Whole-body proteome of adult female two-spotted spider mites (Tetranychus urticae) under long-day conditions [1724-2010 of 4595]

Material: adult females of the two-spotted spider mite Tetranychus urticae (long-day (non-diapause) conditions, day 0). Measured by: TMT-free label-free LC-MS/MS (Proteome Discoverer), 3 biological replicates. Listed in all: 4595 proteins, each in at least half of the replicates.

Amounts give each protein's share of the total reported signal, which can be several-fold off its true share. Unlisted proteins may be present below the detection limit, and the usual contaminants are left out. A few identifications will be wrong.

Gene or accession	Protein name	Abundance (ppm)
tetur01g13280	length:102 (SSPA2) (Small Secreted Protein, family A) (n/a) (Hypothetical protein)	69
tetur06g02430	length:439 (n/a) (Glycosyltransferase, MGT)	69
tetur02g01010	length:643 (n/a) (general vesicular transport factor p115)	69
tetur04g02100	length:270 (n/a) (basigin)	69
tetur25g01290	length:647 (n/a) (angiotensin I converting enzyme)	69
tetur10g05290	length:541 (TuCCE-28) (Carboxyl/cholinesterase)	69
tetur05g07470	length:376 (FPPS) (Farnesyl diphosphate synthase)	69
tetur03g01270	length:252 (n/a) (conserved hypothetical protein)	69
tetur04g03240	length:407 (n/a) (unnamed protein product)	69
tetur25g00280	length:161 (n/a) (conserved hypothetical protein)	69
tetur07g03620	length:381 (n/a) (tryptophan 2,3-dioxygenase)	69
tetur01g10000	length:449 (n/a) (acid phosphatase-1)	69
tetur28g01360	length:338 (WTSP2) (Wannes-Thomas Secreted Protein 2) (n/a) (Hypothetical protein)	69
tetur04g03770	length:241 (n/a) (exosome complex exonuclease RRP40)	69
tetur30g01510	length:1195 (n/a) (disabled homolog 1)	69
tetur31g00920	length:199 (ApoD24) (Apolipoprotein D precursor) (n/a) (apolipoprotein D precursor)	68
tetur06g01640	length:184 (n/a) (outer membrane lipoprotein Blc)	68
tetur08g08339	length:403 (ZPR1) (Zinc finger protein ZPR1) (n/a) (hypothetical protein)	68
tetur06g05590	length:248 (n/a) (Ribosome maturation protein SBDS (Shwachman-Bodian-Diamond syndrome)) (n/a) (Hypothetical protein)	68
tetur17g00870	length:521 (n/a) (unnamed protein product)	68
tetur19g03120	length:175 (n/a) (Chromobox protein homolog 1)	68
tetur20g03160	length:340 (n/a) (PREDICTED: similar to vitelline membrane outer layer 1 homolog)	68
tetur05g08900	length:310 (n/a) (ADP-sugar pyrophosphatase)	68
tetur08g04260	length:118 (n/a) (macrophage migration inhibitory factor)	68
tetur15g02750	length:1370 (n/a) (cement precursor protein 3B variant 1)	67
tetur14g03520	length:793 (cul-3) (cullin-3) (n/a) (PREDICTED: similar to Cullin-3)	67
tetur01g00100	length:459 (n/a) (seryl-tRNA synthetase)	67
tetur39g00220	length:235 (n/a) (Hypothetical protein)	67
tetur02g10920	length:305 (n/a) (gamma-soluble NSF attachment protein)	67
tetur03g01330	length:407 (DPXN) (paxillin) (n/a) (paxillin)	67
tetur08g04460	length:262 (n/a) (Hypothetical protein)	67
tetur02g08310	length:688 (n/a) (SWI/SNF related, matrix associated, actin dependent regulator of chromatin, subfamily e, member 1)	67
tetur01g01480	length:512 (n/a) (4-aminobutyrate aminotransferase)	67
tetur09g00390	length:430 (n/a) (ATP-dependent helicase NAM7)	67
tetur06g00750	length:181 (n/a) (ADP-ribosylation factor-like protein 1)	67
tetur15g01930	length:179 (n/a) (Hypothetical protein)	67
tetur07g00190	length:312 (n/a) (hypothetical protein)	67
tetur03g05200	length:440 (n/a) (adipocyte plasma membrane-associated protein)	67
tetur07g02590	length:758 (n/a) (Hypothetical protein)	67
tetur26g02630	length:189 (n/a) (pterin-4-alpha-carbinolamine dehydratase)	67
tetur22g00230	length:295 (n/a) (ribosome biogenesis protein BRX1 homolog)	67
tetur27g02150	length:322 (n/a) (PREDICTED: similar to tudor domain containing 1)	67
tetur10g04190	length:270 (n/a) (proline synthase co-transcribed bacterial homolog protein)	66
tetur03g02440	length:515 (n/a) (unnamed protein product)	66
tetur10g02500	length:847 (n/a) (SWI/SNF related, matrix associated, actin dependent regulator of chromatin, subfamily c, member 2)	66
tetur05g05390	length:435 (n/a) (something about silencing protein 10)	66
tetur09g03290	length:441 (n/a) (protein phosphatase methylesterase 1)	66
tetur04g06590	length:85 (n/a) (PREDICTED: similar to ubiquinol-cytochrome c reductase, complex III subunit VII)	66
tetur10g00730	length:455 (n/a) (PREDICTED: similar to AGAP003501-PA)	66
tetur04g03460	length:197 (MevPK) (Phosphomevalonate kinase)	66
tetur08g03680	length:251 (n/a) (metaxin-2)	66
tetur24g02360	length:450 (n/a) (porphobilinogen deaminase)	66
tetur13g02070	length:397 (n/a) (2-amino-3-ketobutyrate coenzyme A ligase)	66
tetur01g02320	length:239 (TuGSTo01) (Glutathione S-transferase, class omega)	66
tetur32g01000	length:157 (n/a) (conserved hypothetical protein)	66
tetur07g06170	length:938 (n/a) (unnamed protein product)	66
tetur17g01410	length:777 (n/a) (E3 UFM1-protein ligase 1)	66
tetur20g03100	length:566 (n/a) (unnamed protein product)	66
tetur04g07540	length:236 (n/a) (PREDICTED: protein phosphatase 3)	66
tetur29g01806	length:204 (LSM12) (Sm-like protein LSM12) (n/a) (hypothetical protein)	65
tetur05g05760	length:360 (n/a) (twinfilin-1)	65
tetur14g00200	length:382 (n/a) (innexin, putative)	65
tetur11g05370	length:786 (n/a) (dentin sialophosphoprotein)	65
tetur04g00280	length:192 (n/a) (AP-3 complex subunit sigma-1)	65
tetur20g03040	length:245 (n/a) (mitochondrial ribosomal protein S26)	65
tetur02g04820	length:557 (n/a) (unnamed protein product)	65
tetur01g02670		65
tetur14g00190	length:382 (n/a) (innexin, putative)	65
tetur02g04210	length:528 (MIPP1b) (multiple inositol polyphosphate phosphatase 1)	65
tetur01g05480	length:353 (TuPap-17) (Cathepsin B)	65
tetur31g01410	length:1247 (n/a) (scribbled homolog)	65
tetur10g02040	length:832 (vas) (vasa) (n/a) (vasa)	65
tetur03g07660	length:246 (n/a) (uridine diphosphate glucose pyrophosphatase)	65
tetur04g01750	length:368 (RRS1) (ribosome biogenesis regulatory protein homolog) (n/a) (ribosome biogenesis regulatory protein homolog)	64
tetur13g01510	length:279 (n/a) (unnamed protein product)	64
tetur01g06150	length:391 (n/a) (zinc finger protein 622)	64
tetur04g03540	length:704 (n/a) (stromal interaction molecule 1)	64
tetur14g01630	length:246 (n/a) (B-cell receptor-associated protein 31)	64
tetur06g01520	length:345 (RANBP) (Ran-binding protein) (n/a) (unnamed protein product)	64
tetur04g09527	length:345 (CPOX) (Coproporphyrinogen oxidase) (n/a) (hypothetical protein)	64
tetur10g03000	length:497 (n/a) (asparaginyl-tRNA synthetase)	64
tetur04g07920	length:4877 (n/a) (midasin)	64
tetur01g03930	length:152 (n/a) (Actin-related protein 2/3 complex subunit 5)	64
tetur10g04840	length:388 (n/a) (programmed cell death 4)	64
tetur19g00070	length:673 (n/a) (PREDICTED: t-complex 11)	64
tetur19g00520	length:2033 (Dicer-1) (Dicer-1, homolog of Drosophila melanogaster DCL2)	63
tetur02g11340	length:298 (n/a) (Hypothetical protein)	63
tetur01g14210	length:2399 (n/a) (fatty acid synthase)	63
tetur10g00400	length:495 (Med) (Medea	63
tetur04g03530	length:362 (n/a) (28S ribosomal protein S22, mitochondrial)	63
tetur28g02200	length:229 (n/a) (polyadenylate-binding protein 2)	63
tetur17g00200	length:516 (COASY) (Bifunctional coenzyme A synthase) (COASY) (Bifunctional coenzyme A synthase) (n/a) (bifunctional coenzyme A synthase)	63
tetur03g02630	length:891 (n/a) (PREDICTED: hypothetical protein)	63
tetur27g00100	length:1077 (n/a) (PREDICTED: serologically defined colon cancer antigen 1)	63
tetur05g06220	length:135 (n/a) (toll-interacting protein)	63
tetur01g13930	length:1053 (n/a) (PREDICTED: ubiquitination factor E4B)	63
tetur27g02568	length:344 (n/a) (hypothetical protein)	63
tetur06g03100	length:184 (ApoD3) (Apolipoprotein D) (n/a) (apolipoprotein D)	63
tetur41g00480	length:417 (n/a) (AP-3 complex subunit mu-1)	63
tetur02g05750	length:236 (n/a) (CG18341-PA)	62
tetur15g03460	length:183 (n/a) (adenine phosphoribosyltransferase)	62
tetur05g06180	length:1038 (n/a) (ubiquitin carboxyl-terminal hydrolase 10)	62
tetur11g03670	length:281 (n/a) (regulator of microtubule dynamics protein 3)	62
tetur08g07970	length:1054 (n/a) (PREDICTED: similar to integrin alpha 1)	62
tetur22g00150	length:567 (n/a) (hypothetical protein AaeL_AAEL006309)	62
tetur28g00200	length:353 (n/a) (PREDICTED: synapsin II)	62
tetur21g01730	length:1037 (n/a) (Hypothetical protein)	62
tetur40g00392	length:251 (n/a) (n/a)	62
tetur32g00370	length:236 (n/a) (uracil phosphoribosyltransferase)	62
tetur06g00900	length:174 (n/a) (Polyubiqutin 1)	62
tetur11g02050	length:575 (n/a) (5'-nucleotidase domain-containing protein 3)	61
tetur07g03700	length:214 (n/a) (synaptosomal-associated protein 25)	61
tetur13g04280	length:1110 (SLC12) (potassium/chloride symporter)	61
tetur03g06410	length:171 (n/a) (calcineurin B)	61
tetur13g00870	length:311 (n/a) (ubiquinone/menaquinone biosynthesis methyltransferase)	61
tetur11g00560	length:1529 (n/a) (UNCoordinated family member)	61
tetur21g01450	length:515 (n/a) (hypothetical protein)	61
tetur31g01940	length:508 (n/a) (unnamed protein product)	61
tetur32g02140	length:347 (n/a) (NHL repeat containing protein)	61
tetur11g00910	length:959 (LKAP28) (Limkain-b1)	61
tetur01g10340	length:718 (n/a) (PREDICTED: sel-1 suppressor of lin-12-like)	61
tetur05g06490	length:315 (n/a) (unnamed protein product)	61
tetur16g01180	length:242 (n/a) (Hypothetical protein)	61
tetur03g06050	length:437 (n/a) (vacuolar protein sorting-associated protein 4B)	61
tetur04g00060	length:1184 (n/a) (ATPase type 13A1)	60
tetur03g02420	length:525 (n/a) (amidase)	60
tetur02g11310	length:229 (n/a) (Hypothetical protein)	60
tetur07g00990	length:1669 (Dicer-2) (Dicer-2, homolog of Drosophila melanogaster DCL2)	60
tetur01g11990	length:921 (n/a) (unnamed protein product)	60
tetur08g02790	length:873 (pum) (pumilio) (n/a) (unnamed protein product)	60
tetur02g00630	length:318 (n/a) (suppressor of SWI4 1 homolog)	60
tetur20g00160	length:380 (n/a) (GF14378)	60
tetur07g02160	length:112 (n/a) (Small nuclear ribonucleoprotein Sm D2)	60
tetur12g03800	length:362 (n/a) (translation initiation factor eIF-2B subunit beta)	59
tetur26g00750	length:640 (n/a) (parafibromin)	59
tetur35g01130	length:325 (n/a) (replication factor C subunit 5)	59
tetur31g01840	length:614 (n/a) (unnamed protein product)	59
tetur10g02830	length:1596 (n/a) (unnamed protein product)	59
tetur30g02220	length:308 (n/a) (unnamed protein product)	59
tetur10g00060	length:349 (n/a) (Dynactin subunit 2)	59
tetur07g05240	length:229 (PSST) (NADH dehydrogenase, PSST subunit)	59
tetur18g01490	length:857 (n/a) (probable phospholipid-transporting ATPase IIB)	59
tetur01g09130	length:161 (n/a) (Vacuolar ATP synthase 16 kDa proteolipid subunit)	59
tetur10g00100	length:125 (n/a) (Hypothetical protein)	59
tetur02g03500	length:871 (n/a) (AP-3 complex subunit beta-1)	59
tetur02g04700	length:1816 (n/a) (unnamed protein product)	59
tetur27g00980	length:308 (n/a) (unnamed protein product)	59
tetur07g01270	length:418 (n/a) (platelet-activating factor acetylhydrolase IB subunit alpha)	59
tetur12g02540	length:516 (n/a) (PREDICTED: similar to Mannosyl-oligosaccharide 1,2-alpha-mannosidase IB)	59
tetur12g04230	length:406 (n/a) (WD repeat domain phosphoinositide-interacting protein 2)	59
tetur30g02260	length:543 (n/a) (unnamed protein product)	59
tetur05g04720	length:234 (n/a) (secreted salivary gland peptide, putative)	59
tetur22g01740	length:170 (n/a) (Hypothetical protein)	59
tetur02g12780	length:412 (n/a) (calcium/calmodulin-dependent protein kinase I)	58
tetur05g00400	length:3206 (n/a) (PREDICTED: similar to ubiquitin specific protease 34)	58
tetur28g01430	length:337 (TuPap-5) (Cathepsin B)	58
tetur02g13270	length:358 (n/a) (brain protein 44)	58
tetur08g00280	length:304 (mts) (microtubule star (mts)) (n/a) (hypothetical protein)	58
tetur02g03510	length:214 (n/a) (unknown larval protein)	58
tetur03g01790	length:417 (gish) (gilgamesh (gish)) (n/a) (casein kinase I isoform gamma-1)	58
tetur08g00110	length:1161 (n/a) (dystroglycan)	57
tetur01g12970	length:278 (n/a) (biphenyl hydrolase-like)	57
tetur32g00050	length:199 (SSPF15) (Small Secreted Protein, Family F) (n/a) (Hypothetical protein)	57
tetur43g00170	length:113 (n/a) (Programmed cell death protein 5)	57
tetur01g16320	length:1113 (n/a) (Fibroin) (n/a) (Hypothetical protein)	57
tetur36g00970	length:819 (gro) (groucho) (n/a) (unnamed protein product)	57
tetur10g03500	length:180 (n/a) (60S ribosome subunit biogenesis protein NIP7 homolog)	57
tetur01g14330	length:392 (n/a) (Alcohol dehydrogenase, zinc-containing)	57
tetur12g02470	length:542 (n/a) (nicotinate phosphoribosyltransferase-like protein)	57
tetur21g00660	length:662 (n/a) (ilvB)	57
tetur37g00810	length:199 (n/a) (PREDICTED: similar to CG11444-PA)	57
tetur24g01640	length:1214 (Golga4L) (Putative Golgin, subfamily A, Related to Golga4) (n/a) (hypothetical protein)	57
tetur08g07500	length:95 (n/a) (60S ribosomal protein L37)	57
tetur28g02090	length:540 (n/a) (unnamed protein product)	56
tetur03g08030	length:354 (TuPap-16) (Cathepsin B)	56
tetur11g01720	length:313 (n/a) (conserved hypothetical protein)	56
tetur07g00340	length:316 (KRAK) (Homologue of Kraken	56
tetur12g01180	length:243 (n/a) (exosome complex exonuclease Rrp41)	56
tetur02g09420	length:151 (ben) (ubiquitin-protein ligase activity)	56
tetur32g01020	length:168 (n/a) (conserved hypothetical protein)	56
tetur37g00950	length:335 (n/a) (autophagy-related protein 3)	56
tetur38g00560	length:406 (n/a) (unnamed protein product)	56
tetur02g03180	length:485 (n/a) (kynurenine 3-monooxygenase)	56
tetur08g02760	length:167 (n/a) (NADH dehydrogenase 1 beta subcomplex subunit 2, mitochondrial precursor)	56
tetur16g02260	length:238 (n/a) (KOG3882-like protein)	56
tetur01g03280	length:264 (n/a) (28S ribosomal protein S18b, mitochondrial precursor)	56
tetur02g13610	length:1651 (supt6h) (transcription elongation factor SPT6) (n/a) (transcription elongation factor SPT6)	56
tetur20g01360	length:240 (n/a) (Hypothetical protein)	56
tetur04g02140	length:672 (ATG7) (Ubiquitin-like modifier-activating enzyme ATG7) (n/a) (autophagy ubiquitin-activating enzyme ApgG, putative)	56
tetur28g01200	length:605 (n/a) (28S ribosomal protein S30, mitochondrial)	56
tetur01g13000	length:710 (n/a) (beta-adrenergic receptor kinase 1)	56
tetur07g03290	length:504 (n/a) (60S ribosomal export protein NMD3)	56
tetur08g03420	length:825 (n/a) (transcription elongation regulator 1)	56
tetur29g01600	length:193 (n/a) (Hypothetical protein)	55
tetur06g00420	length:945 (n/a) (PREDICTED: similar to otoferlin)	55
tetur02g14460	length:378 (n/a) (Hypothetical protein)	55
tetur07g01960	length:385 (n/a) (syndapin)	55
tetur02g05580	length:124 (n/a) (Prefoldin subunit 1)	55
tetur02g12820	length:669 (n/a) (PREDICTED: similar to Dynein intermediate chain 2, cytosolic)	55
tetur05g09030	length:368 (n/a) (mitochondrial import inner membrane translocase subunit TIM50 precursor)	55
tetur14g00360	length:838 (FIB5) (Fibroin, putative) (n/a) (Hypothetical protein)	55
tetur04g02240	length:313 (n/a) (DNase TatD)	55
tetur05g06930	length:167 (n/a) (Myosin regulatory light chain 2, smooth muscle isoform)	55
tetur20g01540	length:733 (n/a) (ATP-dependent RNA helicase DDX1)	55
tetur07g00240	length:224 (n/a) (unnamed protein product)	55
tetur05g07890	length:172 (n/a) (39S ribosomal protein L41, mitochondrial precursor)	55
tetur09g01720	length:245 (n/a) (aminopeptidase)	55
tetur10g00460	length:187 (n/a) (unnamed protein product)	55
tetur05g08500	length:216 (n/a) (Hypothetical protein)	55
tetur84g00030	length:683 (n/a) (PREDICTED: similar to glucose dehydrogenase)	54
tetur13g03760	length:854 (n/a) (peroxinectin)	54
tetur08g06550	length:563 (n/a) (PREDICTED: similar to Bifunctional 3-phosphoadenosine 5-phosphosulfate synthethase 1)	54
tetur03g06900	length:268 (n/a) (39S ribosomal protein L49, mitochondrial)	54
tetur09g01900	length:90 (n/a) (Transport to INner mitochondrial membrane)	54
tetur08g06180	length:232 (n/a) (Cleavage and polyadenylation specificity factor subunit 5)	54
tetur19g03360	length:300 (n/a) (intradiol ring-cleavage dioxygenase) (n/a) (ntradiol ring-cleavage dioxygenase) (n/a) (hypothetical protein)	54
tetur22g02530	length:167 (PLAT6) (PLAT single domain protein) (n/a) (PLAT/LH2 single domain protein) (n/a) (Lipase/lipooxygenase related protein) (n/a) (Hypothetical protein)	54
tetur03g05920	length:575 (n/a) (pre-mRNA-processing factor 40 homolog A)	54
tetur12g03980	length:175 (n/a) (nonmuscle myosin heavy chain)	54
tetur14g00630	length:418 (n/a) (bystin)	54
tetur05g07090	length:451 (n/a) (PREDICTED: hypothetical protein)	54
tetur04g04760	length:130 (n/a) (protein hu-li tai shao, putative)	54
tetur08g02020	length:301 (n/a) (ubiquitin-conjugating enzyme E2 J1)	54
tetur02g12130	length:708 (n/a) (unnamed protein product)	54
tetur23g00730	length:368 (n/a) (unnamed protein product)	54
tetur35g01480	length:604 (n/a) (aspartyl-tRNA synthetase)	54
tetur01g02230	length:216 (TuGSTd01) (Glutathione S-transferase, class delta)	53
tetur12g00330	length:338 (n/a) (mitochondrial ribosomal protein L39)	53
tetur08g07550	length:340 (n/a) (DNA-directed RNA polymerases I and III subunit RPAC1)	53
tetur12g01380	length:282 (n/a) (S-formylglutathione hydrolase)	53
tetur03g03000	length:237 (n/a) (beta-ureidopropionase)	53
tetur39g00510	length:320 (n/a) (COP9 signalosome complex subunit 5)	53
tetur37g00210	length:1421 (NOS) (Nitric oxide synthase)	53
tetur06g03300	length:924 (AGO-3) (ortholog of Argonaut-3 (Drosophila melanogaster))	53
tetur05g01520	length:183 (n/a) (Hq05)	53
tetur01g10690	length:1037 (n/a) (unnamed protein product)	53
tetur19g01000	length:349 (n/a) (MOSC domain-containing protein 2, mitochondrial precursor)	53
tetur03g01810	length:624 (n/a) (glycosylphosphatidylinositol anchor attachment protein 1 homolog)	53
tetur17g01590	length:300 (n/a) (protein MEMO1)	53
tetur02g13700	length:295 (n/a) (unnamed protein product)	53
tetur06g00780	length:291 (n/a) (PREDICTED: filamin B, beta)	53
tetur21g01880	length:701 (n/a) (cleavage and polyadenylation specificity factor subunit 3)	53
tetur09g04610	length:1522 (TuABCC-25) (ABC-transporter, class C)	52
tetur13g01390	length:520 (n/a) (unnamed protein product)	52
tetur08g05400	length:176 (n/a) (peptidyl-tRNA hydrolase, putative)	52
tetur21g00450	length:297 (n/a) (Golgi-associated plant pathogenesis-related protein 1)	52
tetur04g00230	length:290 (n/a) (pyrroline-5-carboxylate reductase)	52
tetur25g00510	length:196 (n/a) (Hypothetical protein)	52
tetur07g06550	length:818 (n/a) (PREDICTED: membrane protein, palmitoylated 5)	52
tetur03g01760	length:623 (n/a) (PREDICTED: similar to GA18075-PA)	52
tetur13g02580	length:262 (n/a) (GK19605)	52
tetur08g07480	length:518 (n/a) (5'-AMP-activated protein kinase catalytic subunit alpha-2)	52
tetur08g02640	length:104 (n/a) (conserved hypothetical protein)	52
tetur02g07170	length:160 (n/a) (conserved hypothetical protein)	52
tetur20g01790	length:295 (n/a) (intradiol ring-cleavage dioxygenase)	52
tetur26g02550	length:338 (n/a) (39S ribosomal protein L44, mitochondrial precursor)	52
tetur07g02710	length:539 (n/a) (dimethylaniline monooxygenase)	52
tetur04g05650	length:229 (n/a) (ubiquitin-conjugating enzyme E2 R2)	51
tetur04g09479	length:213 (SSPF3) (Small Secreted Protein, Family F) (n/a) (hypothetical protein)	51
tetur02g05860	length:360 (n/a) (CDK5 regulatory subunit associated protein 3)	51
tetur35g01400	length:208 (n/a) (NADH dehydrogenase)	51
tetur11g04200	length:532 (n/a) (laminin subunit gamma-1 precursor)	51
tetur07g07260	length:387 (bsk) (basket) (n/a) (Hypothetical protein)	51
tetur02g03990	length:420 (n/a) (unnamed protein product)	51
tetur22g00720	length:462 (n/a) (neural cell adhesion molecule 2)	51
tetur01g15060	length:307 (n/a) (MIP family channel protein)	51
tetur04g03280	length:2544 (n/a) (similar to target of rapamycin, TOR) (n/a) (phosphatidylinositol 3-kinase tor2)	51
tetur07g04080	length:690 (n/a) (unnamed protein product)	51
tetur03g08420	length:235 (n/a) (para-hydroxybenzoate--polyprenyltransferase, mitochondrial precursor)	51
tetur08g03530	length:374 (n/a) (retinol dehydrogenase, retinaldehyde reductase)	51
tetur33g01270	length:519 (n/a) (unnamed protein product)	51
tetur21g03020	length:355 (n/a) (Hypothetical protein)	51
tetur04g00920	length:287 (n/a) (conserved hypothetical protein)	51
tetur03g02510	length:184 (n/a) (vacuolar protein sorting-associated protein 29)	50
tetur05g05680	length:1082 (n/a) (PREDICTED: ubiquitin protein ligase E3C)	50
tetur17g03930	length:336 (n/a) (mitochondrial ribosomal protein S31)	50
tetur08g04270	length:1669 (n/a) (RecName: Full)	50
tetur29g00160	length:401 (n/a) (dihydroorotate dehydrogenase)	50
tetur43g00580	length:215 (n/a) (Hypothetical protein)	50
tetur18g00410	length:791 (n/a) (hypothetical protein)	50
tetur08g02450	length:628 (n/a) (GLYcosylation related family member)	50
tetur01g11270	length:539 (n/a) (phytoene dehydrogenase)	50
tetur31g00090	length:122 (n/a) (solute carrier family 1)	50
tetur29g00500	length:1356 (n/a) (PREDICTED: similar to THO complex 2)	50
tetur22g00750	length:481 (n/a) (dopa decarboxylase) (n/a) (dopa decarboxylase)	50
tetur07g02030	length:1030 (Rbf) (Retinoblastoma-family protein (Rbf)) (n/a) (PREDICTED: retinoblastoma-like 1)	50
tetur08g03280	length:700 (n/a) (PREDICTED: similar to n-acetylgalactosaminyltransferase)	50